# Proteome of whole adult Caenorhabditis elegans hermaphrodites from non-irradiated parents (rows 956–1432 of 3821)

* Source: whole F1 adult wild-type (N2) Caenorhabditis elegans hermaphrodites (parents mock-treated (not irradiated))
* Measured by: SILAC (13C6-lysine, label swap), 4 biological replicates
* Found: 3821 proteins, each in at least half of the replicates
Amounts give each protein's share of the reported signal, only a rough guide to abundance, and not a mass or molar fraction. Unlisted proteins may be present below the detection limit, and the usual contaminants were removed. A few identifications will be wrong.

UPF0375 protein ule-4 (ule-4): 130 ppm; Protein C16A3.5 (C16A3.5): 130 ppm; CCR4-NOT transcription complex subunit let-711 (let-711): 130 ppm; Eukaryotic translation initiation factor 2A (eif-2A): 130 ppm; Cystathionine beta-synthase cbs-1 (cbs-1): 130 ppm; Protein CPN-4 (cpn-4): 130 ppm; Probable coatomer subunit delta (copd-1): 130 ppm; AP complex subunit beta (apb-1): 130 ppm; Protein FAR-6 (far-6): 130 ppm; Protein B0395.3 (B0395.3): 130 ppm; Protein Y71G12B.10 (CELE_Y71G12B.10): 130 ppm; Protein WAH-1, isoform a (wah-1): 130 ppm.
Probable rRNA-processing protein EBP2 homolog (C18A3.3): 130 ppm; Zinc finger protein ztf-7 (ztf-7): 130 ppm; Protein F55B11.1 (CELE_F55B11.1): 130 ppm; Protein RAB-7 (rab-7): 130 ppm; Acyl-CoA-binding protein homolog 3 (acbp-3): 130 ppm; Protein SPP-5 (spp-5): 130 ppm; Protein MRP-4 (mrp-4): 130 ppm; Protein Y71G10AL.1, isoform a (CELE_Y71G10AL.1): 130 ppm; DNA replication licensing factor mcm-4 (mcm-4): 130 ppm; Protein T23E7.2, isoform c (CELE_T23E7.2): 130 ppm; Probable histone-binding protein lin-53 (lin-53): 130 ppm; Protein F56A8.3, isoform a (CELE_F56A8.3): 130 ppm.
Calnexin (cnx-1): 130 ppm; Elongation factor Ts, mitochondrial (tsfm-1): 130 ppm; Protein D1054.10 (CELE_D1054.10): 130 ppm; Uridine and thymidine phosphorylase (upp-1): 130 ppm; Histone H1.5 (hil-5): 130 ppm; Protein Y94H6A.10 (CELE_Y94H6A.10): 130 ppm; Protein CYP-35A3 (cyp-35a3): 130 ppm; Troponin I 3 (tni-3): 130 ppm; Protein Y71H2AR.1 (CELE_Y71H2AR.1): 130 ppm; Casein kinase II subunit alpha (kin-3): 130 ppm; Endoplasmic reticulum transmembrane protein (4D656): 130 ppm; Protein DNJ-12 (dnj-12): 130 ppm.
Protein ZK856.7 (CELE_ZK856.7): 130 ppm; Protein ARX-3 (arx-3): 120 ppm; Probable prefoldin subunit 4 (pfd-4): 120 ppm; Putative H/ACA ribonucleoprotein complex subunit 2-like protein (Y48A6B.3): 120 ppm; Xaa-Pro aminopeptidase app-1 (app-1): 120 ppm; UDP-glucose 6-dehydrogenase (sqv-4): 120 ppm; Ribosome production factor 2 homolog (Y54E10A.10): 120 ppm; Uncharacterized protein T28D9.1 (T28D9.1): 120 ppm; Protein HPO-18 (hpo-18): 120 ppm; Protein F20G2.2 (CELE_F20G2.2): 120 ppm; Protein SNX-3 (snx-3): 120 ppm; Protein R151.2, isoform c (CELE_R151.2): 120 ppm.
Probable replication factor A 73 kDa subunit (rpa-1): 120 ppm; Piwi-like protein (prg-1): 120 ppm; Protein SEC-24.1 (sec-24.1): 120 ppm; Probable isocitrate dehydrogenase [NAD] subunit beta, mitochondrial (idhb-1): 120 ppm; Uncharacterized protein ZK1073.1 (ZK1073.1): 120 ppm; Guanine nucleotide-binding protein subunit beta-1 (gpb-1): 120 ppm; Protein Y57G11B.5 (CELE_Y57G11B.5): 120 ppm; MYG1 protein C27H6.8 (C27H6.8): 120 ppm; Protein F28B4.3 (CELE_F28B4.3): 120 ppm; Protein Y54H5A.1 (CELE_Y54H5A.1): 120 ppm; Protein W04C9.4 (CELE_W04C9.4): 120 ppm; Argonaute protein hrde-1 (hrde-1): 120 ppm.
Kynureninase (kynu-1): 120 ppm; Protein PERM-4 (perm-4): 120 ppm; DNA replication licensing factor mcm-6 (mcm-6): 120 ppm; Protein Y38F2AR.9 (CELE_Y38F2AR.9): 120 ppm; Glutathione-independent glyoxalase DJR-1.1 (djr-1.1): 120 ppm; Structural maintenance of chromosomes protein 3 (smc-3): 120 ppm; Protein TTR-51 (ttr-51): 120 ppm; Ataxin-2 homolog (atx-2): 120 ppm; Protein Y59A8B.10, isoform a (CELE_Y59A8B.10): 120 ppm; Putative RNA polymerase II transcriptional coactivator (T13F2.2): 120 ppm; Protein LYS-4 (lys-4): 120 ppm; Ubiquitin carboxyl-terminal hydrolase (CELE_T05H10.1): 120 ppm.
Probable ribosome biogenesis protein RLP24 (rsl-24D1): 120 ppm; Mitotic checkpoint protein bub-3 (bub-3): 120 ppm; Uncharacterized protein F07F6.4 (F07F6.4): 120 ppm; RuvB-like 1 (ruvb-1): 120 ppm; Acyl carrier protein (CELE_Y56A3A.19): 120 ppm; Protein VPS-32.1 (vps-32.1): 120 ppm; Protein F38A1.8 (CELE_F38A1.8): 120 ppm; Uncharacterized GTP-binding protein C02F5.3 (C02F5.3): 120 ppm; Calcium-transporting ATPase (mca-2): 120 ppm; HEAT repeat-containing protein 1 homolog (toe-1): 120 ppm; Probable actin-related protein 2/3 complex subunit 2 (arx-4): 120 ppm; Protein DPY-11 (dpy-11): 120 ppm.
Protein C15C8.4 (5N226): 120 ppm; Protein VPS-2 (vps-2): 120 ppm; Protein AAGR-2 (aagr-2): 120 ppm; Probable NADH dehydrogenase [ubiquinone] iron-sulfur protein 6, mitochondrial (nduf-6): 120 ppm; Probable prefoldin subunit 5 (pfd-5): 120 ppm; Eukaryotic translation initiation factor 3 subunit I (eif-3.I): 120 ppm; Argonaute protein wago-4 (wago-4): 120 ppm; Protein FAR-3 (far-3): 120 ppm; Protein F32A11.1 (CELE_F32A11.1): 120 ppm; Glycogen synthase kinase-3 (gsk-3): 120 ppm; Proteasome subunit beta type-2 (pbs-4): 120 ppm; Protein F55H12.4 (CELE_F55H12.4): 120 ppm.
tRNA (guanine-N(7)-)-methyltransferase non-catalytic subunit (wdr-4): 120 ppm; Ribosome biogenesis protein NOP53 (Y39B6A.33): 110 ppm; Troponin C, isoform 2 (tnc-2): 110 ppm; Protein EEL-1, isoform a (eel-1): 110 ppm; Small nuclear ribonucleoprotein Sm D3 (snr-1): 110 ppm; Protein transport protein Sec61 subunit gamma (sec-61.G): 110 ppm; Protein ZK909.3 (CELE_ZK909.3): 110 ppm; Probable mannose-6-phosphate isomerase (ZK632.4): 110 ppm; Uncharacterized protein F08B12.4 (F08B12.4): 110 ppm; Uncharacterized protein F44E2.8 (F44E2.8): 110 ppm; Protein E02D9.1, isoform b (CELE_E02D9.1): 110 ppm; Protein ZC416.6, isoform a (CELE_ZC416.6): 110 ppm.
Protein K07C5.2 (CELE_K07C5.2): 110 ppm; Protein C41G7.9, isoform a (C41G7.9): 110 ppm; Peptidyl-prolyl cis-trans isomerase (fkb-1): 110 ppm; Protein SAX-7, isoform b (sax-7): 110 ppm; Gelsolin-like protein 1 (gsnl-1): 110 ppm; Protein GRD-3 (grd-3): 110 ppm; V-type proton ATPase subunit S1 (vha-19): 110 ppm; Protein F38E9.5 (CELE_F38E9.5): 110 ppm; Protein Y38E10A.24 (CELE_Y38E10A.24): 110 ppm; Mitochondrial methylmalonyl-CoA epimerase (mce-1): 110 ppm; Microtubule-associated protein homolog maph-1.1 (maph-1.1): 110 ppm; GTP cyclohydrolase 1 (cat-4): 110 ppm.
Protein RAB-5 (rab-5): 110 ppm; Protein Y32F6A.5, isoform a (CELE_Y32F6A.5): 110 ppm; Protein GLRX-3, isoform a (glrx-3): 110 ppm; Protein GRD-5 (grd-5): 110 ppm; Probable N-acetylgalactosaminyltransferase 8 (gly-8): 110 ppm; Mitochondrial import inner membrane translocase subunit TIM50 (scpl-4): 110 ppm; Protein RIL-1 (ril-1): 110 ppm; Eukaryotic translation initiation factor 4E-1 (ife-1): 110 ppm; V-type proton ATPase 16 kDa proteolipid subunit c 1 (vha-1): 110 ppm; Protein C11D2.7 (C11D2.7): 110 ppm; Serine--pyruvate aminotransferase (CELE_T14D7.1): 110 ppm; Zygote defective protein 9 (zyg-9): 110 ppm.
Copper chaperone (cuc-1): 110 ppm; Protein UNC-45 (unc-45): 110 ppm; Female germline-specific tumor suppressor gld-1 (gld-1): 110 ppm; Protein M02D8.1 (CELE_M02D8.1): 110 ppm; Serrate RNA effector molecule homolog (srrt-1): 110 ppm; Protein CCDC-47 (ccdc-47): 110 ppm; Protein irg-7 (irg-7): 110 ppm; Protein F10E7.5 (CELE_F10E7.5): 110 ppm; Probable adenylate kinase isoenzyme ZK673.2 (ZK673.2): 110 ppm; Small COPII coat GTPase SAR1 (sar-1): 110 ppm; Protein EIF-1 (eif-1): 110 ppm; Protein VBH-1, isoform b (vbh-1): 110 ppm.
Protein CAL-5 (cal-5): 110 ppm; Ubiquitin carboxyl-terminal hydrolase (CELE_H34C03.2): 110 ppm; Beta-lactamase-like protein 2 homolog (Y53F4B.39): 110 ppm; RNA-binding protein rnp-4 (rnp-4): 110 ppm; Protein TAG-273, isoform b (tag-273): 110 ppm; Uncharacterized protein C44B7.5 (C44B7.5): 110 ppm; Protein MRPS-30 (mrps-30): 110 ppm; Protein RBD-1, isoform a (rbd-1): 110 ppm; Serine/threonine-protein phosphatase PP1-beta (gsp-2): 110 ppm; Serine/threonine-protein phosphatase 5 (pph-5): 110 ppm; Serine/threonine-protein phosphatase 2A regulatory subunit pptr-1 (pptr-1): 110 ppm; Protein Y54E5A.5 (CELE_Y54E5A.5): 100 ppm.
Protein R12E2.13 (CELE_R12E2.13): 100 ppm; Acyl-coenzyme A oxidase acox-1.1 (acox-1.1): 100 ppm; Ubiquitin-conjugating enzyme E2 2 (let-70): 100 ppm; Protein F20D1.9 (CELE_F20D1.9): 100 ppm; Adenine phosphoribosyltransferase (aprt-1): 100 ppm; Probable small nuclear ribonucleoprotein Sm D1 (snr-3): 100 ppm; Protein EMC-1, isoform a (emc-1): 100 ppm; Protein ACDH-9 (acdh-9): 100 ppm; Protein ARRD-25 (arrd-25): 100 ppm; Protein ZK84.1 (CELE_ZK84.1): 100 ppm; Protein F57F5.1 (CELE_F57F5.1): 100 ppm; Long chain fatty acid elongase 6 (elo-6): 100 ppm.
Protein E04F6.9 (CELE_E04F6.9): 100 ppm; Protein ECH-2, isoform a (ech-2): 100 ppm; Isocitrate dehydrogenase (idhg-1): 100 ppm; Sphingosine-1-phosphate lyase (spl-1): 100 ppm; Protein VPS-4 (vps-4): 100 ppm; Protein SWSN-1, isoform a (swsn-1): 100 ppm; Protein tost-1 (tost-1): 100 ppm; Protein ZK550.3 (CELE_ZK550.3): 100 ppm; Protein Y54F10AR.1 (CELE_Y54F10AR.1): 100 ppm; Protein COL-124 (col-124): 100 ppm; Protein EPS-8, isoform d (eps-8): 100 ppm; Protein C14C10.4 (C14C10.4): 100 ppm.
Proteasome subunit beta type-3 (pbs-3): 100 ppm; Protein OIG-2 (oig-2): 100 ppm; Protein TCER-1, isoform b (tcer-1): 100 ppm; Pre-rRNA-processing protein TSR1 homolog (tag-151): 100 ppm; ADP-ribosylation factor related (20.5 kD) (Arf-3) (arf-3): 99 ppm; Protein OIG-6 (oig-6): 99 ppm; Protein F48E3.4 (CELE_F48E3.4): 99 ppm; CDK5RAP3 protein homolog (cdkr-3): 98 ppm; Pre-mRNA-splicing factor ATP-dependent RNA helicase ddx-15 (ddx-15): 98 ppm; Regulator of microtubule dynamics protein 1 (rmd-1): 98 ppm; Nicalin (nra-2): 98 ppm; Probable U6 snRNA-associated Sm-like protein LSm4 (lsm-4): 98 ppm.
Protein hsr-9 (hsr-9): 98 ppm; Protein MRPL-28 (mrpl-28): 98 ppm; Ubiquitin-fold modifier 1 (ufm-1): 98 ppm; Protein ZK1058.9, isoform b (CELE_ZK1058.9): 98 ppm; Protein argonaute (alg-2): 97 ppm; Protein D1081.8 (CELE_D1081.8): 97 ppm; Protein F19C7.1 (CELE_F19C7.1): 97 ppm; Protein F32D8.12, isoform b (CELE_F32D8.12): 97 ppm; Protein TAG-18 (tag-18): 97 ppm; Mitochondrial dicarboxylate carrier (slc-25a10): 97 ppm; Protein Y66D12A.9 (CELE_Y66D12A.9): 97 ppm; Ubiquitin-conjugating enzyme E2 13 (ubc-13): 97 ppm.
Protein GUK-1, isoform b (guk-1): 96 ppm; Transcription elongation factor SPT5 (spt-5): 96 ppm; Calsequestrin (csq-1): 96 ppm; Protein C24H12.4, isoform a (C24H12.4): 96 ppm; Protein K01C8.1 (CELE_K01C8.1): 96 ppm; FAM161 homolog famh-136 (famh-136): 96 ppm; Protein K09G1.1, isoform a (CELE_K09G1.1): 96 ppm; Chitin-binding domain protein cbd-1 (cbd-1): 96 ppm; Prefoldin subunit 2 (pfd-2): 96 ppm; L-xylulose reductase (dhs-21): 96 ppm; Putative NipSnap protein K02D10.1 (K02D10.1): 95 ppm; Protein NCX-2, isoform d (ncx-2): 95 ppm.
Protein DAO-3 (dao-3): 95 ppm; Protein D1086.11, isoform b (CELE_D1086.11): 94 ppm; Integrin beta pat-3 (pat-3): 94 ppm; Protein F47G9.1 (CELE_F47G9.1): 94 ppm; Protein Y47G6A.22 (CELE_Y47G6A.22): 94 ppm; Protein DPF-4 (dpf-4): 93 ppm; Nuclear pore complex protein Nup98-Nup96 (npp-10): 93 ppm; Cullin-1 (cul-1): 93 ppm; Acetyl-coenzyme A synthetase (acs-19): 93 ppm; Protein LRON-7, isoform b (lron-7): 93 ppm; 26S proteasome non-ATPase regulatory subunit 8 (rpn-12): 93 ppm; Protein T02D1.8 (CELE_T02D1.8): 93 ppm.
Protein T08A11.2 (CELE_T08A11.2): 93 ppm; High mobility group protein hmg-12 (hmg-12): 92 ppm; Protein ZK970.7 (CELE_ZK970.7): 92 ppm; F-actin-capping protein subunit alpha (cap-1): 92 ppm; Protein SRP-6 (srp-6): 92 ppm; Protein F44G3.2 (CELE_F44G3.2): 92 ppm; DNA-directed RNA polymerase (rpc-1): 92 ppm; Protein NPP-12 (npp-12): 91 ppm; Protein PQN-87, isoform a (pqn-87): 91 ppm; Protein MARB-1 (marb-1): 91 ppm; Probable ubiquitin-conjugating enzyme E2 7 (ubc-7): 91 ppm; Nuclear pore complex protein npp-16 (npp-16): 91 ppm.
ERGIC-53-like protein (ile-1): 91 ppm; Polyadenylate-binding protein (pab-2): 91 ppm; Protein T24B8.3, isoform b (CELE_T24B8.3): 91 ppm; Zinc finger protein sdc-3 (sdc-3): 91 ppm; 26S proteasome non-ATPase regulatory subunit 14 (rpn-11): 91 ppm; Isocitrate dehydrogenase (idhg-2): 91 ppm; Protein EFTU-2 (eftu-2): 91 ppm; Protein FMC1 homolog (C29E4.12): 91 ppm; Protein unc-112 (unc-112): 91 ppm; Protein TTR-48 (ttr-48): 91 ppm; Protein DHS-9 (dhs-9): 90 ppm; Protein ZK829.7 (CELE_ZK829.7): 90 ppm.
Protein C25H3.9, isoform a (C25H3.9): 90 ppm; Protein GST-39 (gst-39): 90 ppm; Protein C29F5.1 (C29F5.1): 90 ppm; Suppressor of aph-1 (sao-1): 90 ppm; Protein ZBP-1, isoform b (zbp-1): 89 ppm; Probable ATP-dependent RNA helicase DDX55 homolog (ZK512.2): 89 ppm; Protein TTR-45 (ttr-45): 89 ppm; Density-regulated protein homolog (Y47D3A.21): 89 ppm; Protein C07A12.7, isoform b (C07A12.7): 89 ppm; Protein AIPL-1 (aipl-1): 89 ppm; Glucosamine-6-phosphate deaminase (T03F6.3): 88 ppm; Protein Y73E7A.1, isoform a (CELE_Y73E7A.1): 88 ppm.
Thioredoxin domain-containing protein 9 (txdc-9): 88 ppm; Splicing factor U2AF 65 kDa subunit (uaf-1): 88 ppm; Protein F55B11.2 (CELE_F55B11.2): 88 ppm; Protein DRR-2 (drr-2): 88 ppm; Protein PGES-2 (pges-2): 87 ppm; NADH dehydrogenase [ubiquinone] 1 beta subcomplex subunit 7 (ndub-7): 87 ppm; UMP-CMP kinase 1 (C29F7.3): 87 ppm; Probable GMP synthase [glutamine-hydrolyzing] (gmps-1): 87 ppm; Ribosome biogenesis protein BOP1 homolog (Y48B6A.1): 86 ppm; Intermediate filament protein ifd-1 (ifd-1): 86 ppm; Protein NPP-7 (npp-7): 86 ppm; Cysteine synthase 1 (cysl-1): 86 ppm.
Protein Y37A1B.5, isoform a (CELE_Y37A1B.5): 85 ppm; MICOS complex subunit Mic10 (F54A3.5): 85 ppm; Protein DDX-19, isoform a (ddx-19): 85 ppm; Protein MCT-3 (mct-3): 85 ppm; Protein TAG-241, isoform b (tag-241): 85 ppm; F-actin-capping protein subunit beta (cap-2): 85 ppm; Bifunctional L-3-cyanoalanine synthase/cysteine synthase (cysl-2): 84 ppm; Intermediate filament protein ifp-1 (ifp-1): 84 ppm; Protein APM-3 (apm-3): 84 ppm; Protein TTR-6 (ttr-6): 84 ppm; Thymosin beta (tth-1): 84 ppm; Protein W05H9.1, isoform a (CELE_W05H9.1): 84 ppm.
Mitochondrial import inner membrane translocase subunit tim-16 (F45G2.8): 83 ppm; Protein B0513.4, isoform a (B0513.4): 83 ppm; Protein Y75B8A.7 (CELE_Y75B8A.7): 83 ppm; Uncharacterized protein Y92H12BR.3 (Y92H12BR.3): 83 ppm; Methylmalonic aciduria type A homolog, mitochondrial (mmaa-1): 83 ppm; Protein MRPS-35, isoform a (mrps-35): 83 ppm; Stomatin-like protein stl-1 (stl-1): 83 ppm; Protein F59B1.2 (CELE_F59B1.2): 83 ppm; Protein ZK105.1 (CELE_ZK105.1): 83 ppm; Protein Y18D10A.11 (CELE_Y18D10A.11): 83 ppm; L-2-hydroxyglutarate dehydrogenase, mitochondrial (Y45G12B.3): 83 ppm; Protein T01B7.5, isoform a (CELE_T01B7.5): 82 ppm.
Protein phosphatase 1 regulatory subunit SDS22 homolog (sds-22): 82 ppm; Uncharacterized protein D2005.3 (D2005.3): 82 ppm; Histidine triad nucleotide-binding protein 1 (hint-1): 82 ppm; Uridine 5'-monophosphate synthase (umps-1): 82 ppm; Endoplasmic reticulum resident protein 44.2 (erp-44.2): 82 ppm; Protein R148.3, isoform a (CELE_R148.3): 81 ppm; Protein SNAP-1 (snap-1): 81 ppm; 5C820 (pud-3): 81 ppm; A-to-I RNA editing regulator adr-1 (adr-1): 80 ppm; Mitochondrial import inner membrane translocase subunit Tim10 (tin-10): 80 ppm; Probable-ribose 5-phosphate isomerase (rpia-1): 80 ppm; Protein EMC-2 (emc-2): 80 ppm.
Protein Y62H9A.4 (CELE_Y62H9A.4): 80 ppm; Sulfurtransferase (mpst-3): 80 ppm; Mitotic chromosome and X-chromosome-associated protein mix-1 (mix-1): 79 ppm; Probable holocytochrome-c-type synthase (cchl-1): 79 ppm; Protein ALH-10 (alh-10): 79 ppm; Protein PQN-27, isoform c (pqn-27): 79 ppm; Protein SYMK-1 (symk-1): 79 ppm; Anion transporter ABTS-1 (abts-1): 79 ppm; ATPase asna-1 (asna-1): 79 ppm; Probable rho GDP-dissociation inhibitor (rhi-1): 79 ppm; Protein C02B10.4 (C02B10.4): 79 ppm; Fatty acid-binding protein homolog 4 (lbp-4): 79 ppm.
Aminoacylase-1 (C10C5.3): 79 ppm; Protein C01B10.11 (C01B10.11): 79 ppm; Protein W09C5.1 (CELE_W09C5.1): 79 ppm; Protein Y47G6A.21 (CELE_Y47G6A.21): 78 ppm; Protein TTR-24, isoform a (ttr-24): 78 ppm; Protein ZK418.9, isoform a (CELE_ZK418.9): 78 ppm; Protein F59A2.6 (CELE_F59A2.6): 78 ppm; Protein UGT-19 (ugt-19): 78 ppm; Glycogenin-1 (gyg-1): 78 ppm; Ribonucleoside-diphosphate reductase small chain (rnr-2): 78 ppm; V-type proton ATPase subunit e (vha-17): 77 ppm; Protein SCO-1 (sco-1): 77 ppm.
Protein CYTB-5.1 (cytb-5.1): 77 ppm; Protein DNC-1, isoform e (dnc-1): 77 ppm; 26S proteasome non-ATPase regulatory subunit 4 (rpn-10): 77 ppm; Folate-like transporter 2 (folt-2): 77 ppm; Protein Y105C5A.8, isoform a (CELE_Y105C5A.8): 77 ppm; Protein T22C1.6 (CELE_T22C1.6): 77 ppm; Fatty acid-binding protein homolog 1 (lbp-1): 77 ppm; Protein F17E9.4 (CELE_F17E9.4): 77 ppm; SUMO-activating enzyme subunit aos-1 (aos-1): 77 ppm; Probable protein phosphatase 2C T23F11.1 (ppm-2): 77 ppm; Protein pid-3 (pid-3): 76 ppm; Protein C33F10.14 (C33F10.14): 76 ppm.
Protein SNX-1 (snx-1): 76 ppm; Protein F55B11.3 (CELE_F55B11.3): 76 ppm; Uncharacterized protein B0303.7 (B0303.7): 76 ppm; Tyramine beta-hydroxylase (tbh-1): 76 ppm; Calpain clp-1 (clp-1): 76 ppm; Protein NKAT-3, isoform b (nkat-3): 75 ppm; Peptide transporter family 1 (pept-1): 75 ppm; Protein phosphatase ppm-1.A (ppm-1.A): 75 ppm; Protein F52B5.2 (CELE_F52B5.2): 75 ppm; DNA helicase (mcm-2): 75 ppm; Protein B0205.6 (B0205.6): 75 ppm; DNA-directed RNA polymerase II subunit RPB1 (ama-1): 75 ppm.
Protein GFAT-2 (gfat-2): 75 ppm; Protein NTL-3, isoform a (ntl-3): 74 ppm; Protein K06G5.1, isoform b (CELE_K06G5.1): 74 ppm; Proline dehydrogenase 1, mitochondrial (prdh-1): 74 ppm; Protein LETM-1, isoform b (letm-1): 74 ppm; Protein F20D1.3 (CELE_F20D1.3): 74 ppm; Protein CEC-5 (cec-5): 74 ppm; Protein MRPL-50 (mrpl-50): 74 ppm; Protein CYP-25A2 (cyp-25a2): 74 ppm; Serine/threonine-protein kinase spk-1 (spk-1): 74 ppm; Ubiquitin-like modifier-activating enzyme 5 (uba-5): 74 ppm; Probable splicing factor, arginine/serine-rich 2 (rsp-2): 74 ppm.
Dynamin-1-like protein drp-1 (drp-1): 74 ppm; Protein T22C1.11 (CELE_T22C1.11): 73 ppm; Protein SKR-4 (skr-4): 73 ppm; Protein R13H4.2, isoform c (CELE_R13H4.2): 73 ppm; Protein Y60A3A.9 (CELE_Y60A3A.9): 73 ppm; Surfeit locus protein 4 homolog (sft-4): 73 ppm; Protein mago nashi homolog (mag-1): 73 ppm; Mesencephalic astrocyte-derived neurotrophic factor homolog (manf-1): 72 ppm; Cytosolic Fe-S cluster assembly factor NUBP1 homolog (nubp-1): 72 ppm; Aminopeptidase ltah-1.1 (ltah-1.1): 72 ppm; Eukaryotic translation initiation factor 3 subunit G (eif-3.G): 72 ppm; Protein E04F6.8 (CELE_E04F6.8): 71 ppm.
Protein T23G11.7, isoform b (CELE_T23G11.7): 71 ppm; Protein Y82E9BR.14, isoform a (CELE_Y82E9BR.14): 71 ppm; Small ribosomal subunit protein mS31 (mrps-31): 71 ppm; Protein DHS-18 (dhs-18): 71 ppm; Protein F22B8.7 (CELE_F22B8.7): 71 ppm; Protein DLI-1, isoform a (dli-1): 71 ppm; Protein TAG-232, isoform a (tag-232): 71 ppm; DNA-directed RNA polymerases I, II, and III subunit RPABC1 (rpb-5): 71 ppm; Protein D2045.2 (CELE_D2045.2): 71 ppm; Protein tfg-1 (tfg-1): 71 ppm; Protein GST-26 (gst-26): 70 ppm; Protein F07A11.5 (CELE_F07A11.5): 70 ppm.
Transthyretin-like protein 46 (ttr-46): 70 ppm; Protein F31D4.9 (CELE_F31D4.9): 70 ppm; Esterase cest-33 (cest-33): 70 ppm; Protein UGT-12 (ugt-12): 70 ppm; UBX domain-containing protein 1 (ubxn-1): 69 ppm; Long chain fatty acid elongase 5 (elo-5): 69 ppm; Protein W03F9.10 (CELE_W03F9.10): 69 ppm; Probable NADH dehydrogenase [ubiquinone] iron-sulfur protein 7, mitochondrial (nduf-7): 69 ppm; Protein R03E1.2 (vha-20): 69 ppm; Protein dif-1 (dif-1): 69 ppm; Protein C16A3.4 (C16A3.4): 68 ppm; Probable prefoldin subunit 1 (pfd-1): 68 ppm.
Protein C51E3.9, isoform a (C51E3.9): 68 ppm; Pre-RNA processing 21 (prp-21): 68 ppm; Protein ALP-1, isoform a (alp-1): 68 ppm; Protein ASP-14 (asp-14): 68 ppm; Mitochondrial 2-oxoglutarate/malate carrier protein (misc-1): 68 ppm; 60S ribosome subunit biogenesis protein NIP7 homolog (C43E11.9): 68 ppm; Probable glutathione S-transferase 5 (gst-5): 68 ppm; Probable dynactin subunit 2 (dnc-2): 68 ppm; Intestinal acid phosphatase (pho-1): 68 ppm; Protein Y46E12BL.2, isoform a (CELE_Y46E12BL.2): 68 ppm; Protein F55A11.1 (CELE_F55A11.1): 68 ppm; Protein let-418 (let-418): 68 ppm.
Protein GEI-15 (gei-15): 68 ppm; Protein kinase C-like 2 (pkc-2): 68 ppm; Protein ALH-7, isoform a (alh-7): 68 ppm; Small ribosomal subunit protein uS17m (mrps-17): 68 ppm; Protein T07C4.3, isoform a (CELE_T07C4.3): 67 ppm; Protein SNX-6, isoform c (snx-6): 67 ppm; Protein M05D6.6 (CELE_M05D6.6): 67 ppm; Protein RPS-30 (rps-30): 67 ppm; Delta(5) fatty acid desaturase fat-4 (fat-4): 67 ppm; Protein Y69E1A.2 (CELE_Y69E1A.2): 67 ppm; Uncharacterized protein F23B12.7 (F23B12.7): 67 ppm; Protein SKR-2 (skr-2): 67 ppm.
mRNA transport homolog 4 (mtr-4): 66 ppm; Protein MRPS-6 (mrps-6): 66 ppm; Small ribosomal subunit protein uS15m (mrps-15): 66 ppm; Protein NPP-8, isoform b (npp-8): 66 ppm; Protein F21C10.7 (CELE_F21C10.7): 66 ppm; Serine/threonine-protein phosphatase PP1-alpha (gsp-1): 66 ppm; Signal recognition particle 14 kDa protein (F25G6.8): 66 ppm; Protein C32E8.9 (C32E8.9): 66 ppm; Protein RAN-5 (ran-5): 66 ppm; Protein CYP-33A1 (cyp-33a1): 66 ppm; Protein C53H9.2, isoform a (C53H9.2): 66 ppm; Protein F38B6.4 (CELE_F38B6.4): 66 ppm.
Protein RPAC-40 (rpac-40): 66 ppm; Fatty acid-binding protein homolog 7 (lbp-7): 65 ppm; Protein XPO-2, isoform a (xpo-2): 65 ppm; Protein T01C8.2 (CELE_T01C8.2): 65 ppm; Cystatin cpi-2 (cpi-2): 65 ppm; Synaptobrevin-1 (snb-1): 65 ppm; Huntington interacting protein related 1 (hipr-1): 65 ppm; Protein R102.2 (CELE_R102.2): 65 ppm; Protein C17G10.2 (C17G10.2): 65 ppm; Glutamate--cysteine ligase (gcs-1): 65 ppm; Hexokinase (CELE_H25P06.1): 65 ppm; Protein EBP-2 (ebp-2): 65 ppm.
Protein MRPL-4 (mrpl-4): 65 ppm; Succinate dehydrogenase cytochrome b560 subunit, mitochondrial (mev-1): 65 ppm; Embryonic developmental protein tofu-6 (tofu-6): 65 ppm; Protein TBA-1, isoform a (tba-1): 64 ppm; Proteasome subunit beta type (pbs-1): 64 ppm; DNA-directed RNA polymerase (rpoa-1): 64 ppm; Protein COMT-3 (comt-3): 64 ppm; Mitochondrial import receptor subunit TOM20 homolog (tomm-20): 64 ppm; Troponin I 4 (tni-4): 64 ppm; Probable NADH dehydrogenase [ubiquinone] 1 beta subcomplex subunit 2, mitochondrial (ndub-2): 64 ppm; Protein DHS-13 (dhs-13): 64 ppm; Protein TAG-147 (tag-147): 64 ppm.
Collagen alpha-2(IV) chain (let-2): 64 ppm; Asparagine synthetase (asns-2): 63 ppm; Structural maintenance of chromosomes protein 4 (smc-4): 63 ppm; Signal peptidase complex subunit 2 (spcs-2): 63 ppm; Ribosome biogenesis protein WDR12 homolog (wdr-12): 63 ppm; Protein Y44A6D.2 (CELE_Y44A6D.2): 63 ppm; Protein TACO-1 (taco-1): 63 ppm; Protein K02F3.9 (CELE_K02F3.9): 63 ppm; Protein TBA-4 (tba-4): 63 ppm.